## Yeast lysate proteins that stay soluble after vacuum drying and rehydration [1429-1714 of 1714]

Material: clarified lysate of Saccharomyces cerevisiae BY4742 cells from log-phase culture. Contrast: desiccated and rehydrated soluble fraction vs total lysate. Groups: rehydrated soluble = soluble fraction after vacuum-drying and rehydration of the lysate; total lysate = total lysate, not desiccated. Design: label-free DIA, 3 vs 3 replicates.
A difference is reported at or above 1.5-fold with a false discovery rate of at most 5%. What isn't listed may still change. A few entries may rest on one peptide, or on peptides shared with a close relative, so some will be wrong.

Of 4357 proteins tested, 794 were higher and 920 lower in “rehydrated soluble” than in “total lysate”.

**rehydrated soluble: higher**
gene,protein name,factor
CAJ1,Protein CAJ1,1.6×
BGL2,"Glucan 1,3-beta-glucosidase",1.6×
ATG29,Autophagy-related protein 29,1.6×
TRP4,Anthranilate phosphoribosyltransferase,1.6×
TRM13,tRNA:m(4)X modification enzyme TRM13,1.6×
ADH1,Alcohol dehydrogenase 1,1.6×
YOL057W,Probable dipeptidyl peptidase 3,1.6×
CRP1,Cruciform DNA-recognizing protein 1,1.6×
PUP2,Proteasome subunit alpha type-5,1.6×
UBP6,Ubiquitin carboxyl-terminal hydrolase 6,1.6×
BUR6,Negative cofactor 2 complex subunit alpha,1.6×
URA2,Multifunctional protein URA2,1.6×
POF1,Nicotinamide mononucleotide adenylyltransferase,1.6×
BPL1,Biotin--protein ligase,1.6×
GPN3,GPN-loop GTPase 3,1.6×
ILS1,"Isoleucine--tRNA ligase, cytoplasmic",1.6×
DIG2,Down-regulator of invasive growth 2,1.6×
GPD2,"Glycerol-3-phosphate dehydrogenase [NAD(+)] 2, mitochondrial",1.6×
ADE6,Phosphoribosylformylglycinamidine synthase,1.6×
PRE5,Proteasome subunit alpha type-6,1.6×
KAP123,Importin subunit beta-4,1.6×
SGT1,Protein SGT1,1.6×
APD1,Actin patches distal protein 1,1.6×
INH1,"F(1)-ATPase inhibitor IF(1), mitochondrial",1.6×
IDH1,"Isocitrate dehydrogenase [NAD] subunit 1, mitochondrial",1.6×
PRE6,Proteasome subunit alpha type-4,1.6×
WWM1,WW domain-containing protein WWM1,1.6×
HEM13,Oxygen-dependent coproporphyrinogen-III oxidase,1.6×
VRP1,Verprolin,1.6×
ACO1,"Aconitate hydratase, mitochondrial",1.6×
YAE1,Protein YAE1,1.6×
CNA1,Serine/threonine-protein phosphatase 2B catalytic subunit A1,1.6×
ARC1,tRNA-aminoacylation cofactor ARC1,1.6×
SMX3,Small nuclear ribonucleoprotein F,1.6×
FES1,Hsp70 nucleotide exchange factor FES1,1.6×
DCS1,m7GpppX diphosphatase,1.6×
ADI1,Acireductone dioxygenase,1.5×
RPB9,DNA-directed RNA polymerase II subunit RPB9,1.5×
PCL7,PHO85 cyclin-7,1.5×
PRS4,Ribose-phosphate pyrophosphokinase 4,1.5×
HAT1,Histone acetyltransferase type B catalytic subunit,1.5×
RIB4,"6,7-dimethyl-8-ribityllumazine synthase",1.5×
CDC8,Thymidylate kinase,1.5×
OCA1,Putative tyrosine-protein phosphatase OCA1,1.5×
YGL041W-A,"Uncharacterized protein YGL041W-A, mitochondrial",1.5×
LYS20,"Homocitrate synthase, cytosolic isozyme",1.5×
HCR1,Eukaryotic translation initiation factor 3 subunit J,1.5×
BET2,Geranylgeranyl transferase type-2 subunit beta,1.5×
DUG2,Probable di- and tripeptidase DUG2,1.5×
PRP24,U4/U6 snRNA-associated-splicing factor PRP24,1.5×
MEF2,"Ribosome-releasing factor 2, mitochondrial",1.5×
YIL002W-A,Uncharacterized protein YIL002W-A,1.5×
GLY1,Low specificity L-threonine aldolase,1.5×
TIF6,Eukaryotic translation initiation factor 6,1.5×
UBA2,Ubiquitin-activating enzyme E1-like,1.5×
UBP14,Ubiquitin carboxyl-terminal hydrolase 14,1.5×
SSQ1,"Iron-sulfur cluster biogenesis chaperone, mitochondrial",1.5×
MET13,Methylenetetrahydrofolate reductase 2,1.5×
MMS2,Ubiquitin-conjugating enzyme variant MMS2,1.5×
FMP41,"Oxaloacetate tautomerase FMP41, mitochondrial",1.5×
VPS25,Vacuolar protein-sorting-associated protein 25,1.5×
MLH2,DNA mismatch repair protein MLH2,1.5×
SOL1,6-phosphogluconolactonase-like protein 1,1.5×
CPR6,Peptidyl-prolyl cis-trans isomerase CPR6,1.5×
URA7,CTP synthase 1,1.5×
PPT1,Serine/threonine-protein phosphatase T,1.5×
NAR1,Cytosolic Fe-S cluster assembly factor NAR1,1.5×
SRX1,Sulfiredoxin,1.5×
EGD1,Nascent polypeptide-associated complex subunit beta-1,1.5×
NNR2,ATP-dependent (S)-NAD(P)H-hydrate dehydratase,1.5×
ARP1,Centractin,1.5×
ATG38,PtdIns3K complex I subunit atg38,1.5×
ILV3,"Dihydroxy-acid dehydratase, mitochondrial",1.5×
GUS1,"Glutamate--tRNA ligase, cytoplasmic",1.5×
CRM1,Exportin-1,1.5×
TRM82,tRNA (guanine-N(7)-)-methyltransferase non-catalytic subunit TRM82,1.5×
COX4,"Cytochrome c oxidase subunit 4, mitochondrial",1.5×
MSB2,Signaling mucin MSB2,1.5×
PUP3,Proteasome subunit beta type-3,1.5×
ADD66,Proteasome assembly chaperone 2,1.5×
UGA1,4-aminobutyrate aminotransferase,1.5×
CTM1,Cytochrome c lysine N-methyltransferase 1,1.5×
AMD1,AMP deaminase,1.5×
POA1,ADP-ribose 1''-phosphate phosphatase,1.5×
BUD32,EKC/KEOPS complex subunit BUD32,1.5×
PYC2,Pyruvate carboxylase 2,1.5×
UFD1,Ubiquitin fusion degradation protein 1,1.5×
RPA14,DNA-directed RNA polymerase I subunit RPA14,1.5×
PRS5,Ribose-phosphate pyrophosphokinase 5,1.5×
MTR10,mRNA transport regulator MTR10,1.5×
HCH1,Hsp90 co-chaperone HCH1,1.5×
TUP1,General transcriptional corepressor TUP1,1.5×
PUS4,tRNA pseudouridine synthase 4,1.5×
APN1,Apurinic-apyrimidinic endonuclease 1,1.5×
NRK1,Nicotinamide riboside kinase,1.5×
FMC1,"ATP synthase assembly factor FMC1, mitochondrial",1.5×
ETR1,"Enoyl-[acyl-carrier-protein] reductase, mitochondrial",1.5×
PHM8,Phosphate metabolism protein 8,1.5×
ALF1,Tubulin-specific chaperone B,1.5×
SUB2,ATP-dependent RNA helicase SUB2,1.5×
YGR111W,Uncharacterized protein YGR111W,1.5×
HOT13,Helper of Tim protein 13,1.5×
CRG1,Probable S-adenosylmethionine-dependent methyltransferase CRG1,1.5×
KAP104,Importin subunit beta-2,1.5×
ENT3,Epsin-3,1.5×
ALT1,"Alanine aminotransferase, mitochondrial",1.5×
NGL2,RNA exonuclease NGL2,1.5×
YBR137W,UPF0303 protein YBR137W,1.5×
MSD1,"Aspartate--tRNA ligase, mitochondrial",1.5×
LYS4,"Homoaconitase, mitochondrial",1.5×
CUS2,Cold sensitive U2 snRNA suppressor 2,1.5×
AXL1,Putative protease AXL1,1.5×
YBR056W,Uncharacterized glycosyl hydrolase YBR056W,1.5×
MAD2,Mitotic spindle checkpoint component MAD2,1.5×
APE1,Vacuolar aminopeptidase 1,1.5×
RPN14,26S proteasome regulatory subunit RPN14,1.5×
CBF1,Centromere-binding protein 1,1.5×
HXK2,Hexokinase-2,1.5×

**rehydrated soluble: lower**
symbol,protein name,factor
PEX1,Peroxisomal ATPase PEX1,1.7×
BUD2,Inhibitory regulator protein BUD2/CLA2,1.7×
DBF2,Cell cycle protein kinase DBF2,1.7×
PWP2,Periodic tryptophan protein 2,1.7×
PEX30,Peroxisomal membrane protein PEX30,1.7×
GEF1,Anion/proton exchange transporter GEF1,1.7×
GAS5,"1,3-beta-glucanosyltransferase GAS5",1.7×
YMR102C,WD repeat-containing protein YMR102C,1.7×
MAK21,Ribosome biogenesis protein MAK21,1.7×
UTP20,U3 small nucleolar RNA-associated protein 20,1.7×
PAR32,Protein PAR32,1.7×
TAF10,SAGA complex/transcription factor TFIID complex subunit TAF10,1.7×
BOS1,Protein transport protein BOS1,1.7×
SHO1,High osmolarity signaling protein SHO1,1.6×
SYT1,Arf guanine nucleotide exchange factor SYT1,1.6×
BNI1,Protein BNI1,1.6×
SNA3,Protein SNA3,1.6×
TY2B-DR1,Transposon Ty2-DR1 Gag-Pol polyprotein,1.6×
GYP8,GTPase-activating protein GYP8,1.6×
BUL1,Ubiquitin ligase-binding protein BUL1,1.6×
CPR4,Peptidyl-prolyl cis-trans isomerase CPR4,1.6×
AKR2,Probable palmitoyltransferase AKR2,1.6×
BSD2,Metal homeostatis protein BSD2,1.6×
SDA1,Protein SDA1,1.6×
POL1,DNA polymerase alpha catalytic subunit A,1.6×
YLR419W,Putative ATP-dependent RNA helicase YLR419W,1.6×
YIP5,Protein YIP5,1.6×
CCC2,Copper-transporting ATPase,1.6×
PUF4,Pumilio homology domain family member 4,1.6×
RSE1,Pre-mRNA-splicing factor RSE1,1.6×
NIS1,Protein NIS1,1.6×
SMY2,Protein SMY2,1.6×
YHR097C,Uncharacterized protein YHR097C,1.6×
KRE33,RNA cytidine acetyltransferase,1.6×
FIG4,Polyphosphoinositide phosphatase,1.6×
BSP1,F-actin capping regulator BSP1,1.6×
ULS1,ATP-dependent helicase ULS1,1.6×
NUP84,Nucleoporin NUP84,1.6×
NPR3,Nitrogen permease regulator 3,1.6×
PLB1,Lysophospholipase 1,1.6×
FMP52,"Protein FMP52, mitochondrial",1.6×
RRP9,Ribosomal RNA-processing protein 9,1.6×
MOT2,General negative regulator of transcription subunit 4,1.6×
CDC16,Anaphase-promoting complex subunit CDC16,1.6×
CDC24,Cell division control protein 24,1.6×
CAF40,Protein CAF40,1.6×
FCF2,rRNA-processing protein FCF2,1.6×
TUB2,Tubulin beta chain,1.6×
YMR295C,Uncharacterized protein YMR295C,1.6×
NHP2,H/ACA ribonucleoprotein complex subunit NHP2,1.6×
SAS5,Something about silencing protein 5,1.6×
AIM14,Probable metalloreductase AIM14,1.6×
MSO1,Protein MSO1,1.6×
RAD2,DNA repair protein RAD2,1.6×
PRP16,Pre-mRNA-splicing factor ATP-dependent RNA helicase PRP16,1.6×
SST2,Protein SST2,1.6×
TAF9,SAGA complex/transcription factor TFIID complex subunit TAF9,1.6×
MLP2,Protein MLP2,1.6×
NSE4,Non-structural maintenance of chromosome element 4,1.6×
CLA4,Serine/threonine-protein kinase CLA4,1.6×
PHO4,Phosphate system positive regulatory protein PHO4,1.6×
CBP2,Cytochrome B pre-mRNA-processing protein 2,1.6×
UTP22,U3 small nucleolar RNA-associated protein 22,1.6×
SMC6,Structural maintenance of chromosomes protein 6,1.6×
NOP15,Ribosome biogenesis protein 15,1.6×
PXP2,Peroxisomal protein 2,1.6×
MATALPHA2/HMLALPHA2,Mating-type protein ALPHA2,1.6×
CTF18,Chromosome transmission fidelity protein 18,1.6×
UTP30,Ribosome biogenesis protein UTP30,1.6×
EDC3,Enhancer of mRNA-decapping protein 3,1.6×
SBE22,Protein SBE22,1.6×
RPO41,"DNA-directed RNA polymerase, mitochondrial",1.6×
BUD21,U3 small nucleolar RNA-associated protein 16,1.6×
RPS9B,Small ribosomal subunit protein uS4B,1.6×
MRH4,"ATP-dependent RNA helicase MRH4, mitochondrial",1.6×
GIS4,Protein GIS4,1.6×
RIT1,tRNA A64-2'-O-ribosylphosphate transferase,1.6×
SIR4,Regulatory protein SIR4,1.6×
SPT2,Protein SPT2,1.6×
VBA4,Vacuolar basic amino acid transporter 4,1.6×
SEC18,Vesicular-fusion protein SEC18,1.6×
MPM1,Mitochondrial peculiar membrane protein 1,1.6×
NOC2,Nucleolar complex protein 2,1.6×
REX3,RNA exonuclease 3,1.6×
SLM5,"Asparagine--tRNA ligase, mitochondrial",1.6×
BUL2,Ubiquitin ligase-binding protein BUL2,1.6×
TAF12,SAGA complex/transcription factor TFIID complex subunit TAF12,1.6×
MBF1,Multiprotein-bridging factor 1,1.6×
EBP2,rRNA-processing protein EBP2,1.6×
CMS1,Protein CMS1,1.6×
KIN3,Serine/threonine-protein kinase KIN3,1.6×
UTP23,rRNA-processing protein UTP23,1.6×
BCK1,Serine/threonine-protein kinase BCK1/SLK1/SSP31,1.6×
TPO5,Polyamine transporter TPO5,1.6×
SLM4,Protein SLM4,1.6×
NOP9,Nucleolar protein 9,1.6×
PIF1,ATP-dependent DNA helicase PIF1,1.6×
DOA4,Ubiquitin carboxyl-terminal hydrolase 4,1.6×
SUT1,Sterol uptake protein 1,1.6×
LTE1,Guanine nucleotide exchange factor LTE1,1.6×
MSC3,Meiotic sister-chromatid recombination protein 3,1.6×
SCC2,Sister chromatid cohesion protein 2,1.6×
GFD2,Good for full DBP5 activity protein 2,1.6×
MTO1,Mitochondrial translation optimization protein 1,1.5×
FIR1,Factor interacting with REF2,1.5×
FKH1,Fork head protein homolog 1,1.5×
UFO1,Ubiquitin ligase complex F-box protein UFO1,1.5×
ATP10,Mitochondrial ATPase complex subunit ATP10,1.5×
ECM2,Pre-mRNA-splicing factor SLT11,1.5×
COQ11,MIOREX complex component 2,1.5×
TLG1,t-SNARE affecting a late Golgi compartment protein 1,1.5×
FAA1,Long-chain-fatty-acid--CoA ligase 1,1.5×
SMC5,Structural maintenance of chromosomes protein 5,1.5×
YGR250C,Uncharacterized RNA-binding protein YGR250C,1.5×
STE13,Dipeptidyl aminopeptidase A,1.5×
PRP9,Pre-mRNA-splicing factor PRP9,1.5×
IRC19,Increased recombination centers protein 19,1.5×
JSN1,Protein JSN1,1.5×
CBP6,Cytochrome B pre-mRNA-processing protein 6,1.5×
TAF7,Transcription initiation factor TFIID subunit 7,1.5×
SNT309,Pre-mRNA-splicing factor SNT309,1.5×
DBP6,ATP-dependent RNA helicase DBP6,1.5×
YPT32,GTP-binding protein YPT32/YPT11,1.5×
RRP12,Ribosomal RNA-processing protein 12,1.5×
RMD1,Sporulation protein RMD1,1.5×
UTP13,U3 small nucleolar RNA-associated protein 13,1.5×
YCR087C-A,UPF0743 protein YCR087C-A,1.5×
CSN9,COP9 signalosome complex subunit 9,1.5×
SGD1,Suppressor of glycerol defect protein 1,1.5×
NRM1,Transcription factor NRM1,1.5×
PTM1,Membrane protein PTM1,1.5×
HTB1,Histone H2B.1,1.5×
SAM35,Sorting assembly machinery 35 kDa subunit,1.5×
SEC39,Protein transport protein SEC39,1.5×
KRR1,KRR1 small subunit processome component,1.5×
SSK2,MAP kinase kinase kinase SSK2,1.5×
GSC2,"1,3-beta-glucan synthase component GSC2",1.5×
RDH54,DNA repair and recombination protein RDH54,1.5×
YNL208W,Uncharacterized protein YNL208W,1.5×
YGR283C,Putative methyltransferase YGR283C,1.5×
RFC1,Replication factor C subunit 1,1.5×
EAF6,Chromatin modification-related protein EAF6,1.5×
HSP26,Heat shock protein 26,1.5×
UBX3,UBX domain-containing protein 3,1.5×
RTS2,Zinc finger protein RTS2,1.5×
AKL1,Serine/threonine-protein kinase AKL1,1.5×
RNT1,Ribonuclease 3,1.5×
POL5,rDNA transcriptional regulator POL5,1.5×
VPS45,Vacuolar protein sorting-associated protein 45,1.5×
NOT3,General negative regulator of transcription subunit 3,1.5×
BNI4,Protein BNI4,1.5×
YLR108C,BTB/POZ domain-containing protein YLR108C,1.5×
MSN4,Zinc finger protein MSN4,1.5×
APC11,Anaphase-promoting complex subunit 11,1.5×
IBD2,Protein IBD2,1.5×
MSS116,"ATP-dependent RNA helicase MSS116, mitochondrial",1.5×
SKG3,Protein SKG3,1.5×
SDH1,"Succinate dehydrogenase [ubiquinone] flavoprotein subunit, mitochondrial",1.5×
SEG1,Eisosome protein SEG1,1.5×
PRP22,Pre-mRNA-splicing factor ATP-dependent RNA helicase PRP22,1.5×
MLH1,DNA mismatch repair protein MLH1,1.5×
YKL063C,Uncharacterized protein YKL063C,1.5×
YMR124W,Uncharacterized protein YMR124W,1.5×
FAT1,Very long-chain fatty acid transport protein,1.5×
SGV1,Serine/threonine-protein kinase BUR1,1.5×
BAS1,Myb-like DNA-binding protein BAS1,1.5×
COQ9,"Ubiquinone biosynthesis protein COQ9, mitochondrial",1.5×
SBE2,Protein SBE2,1.5×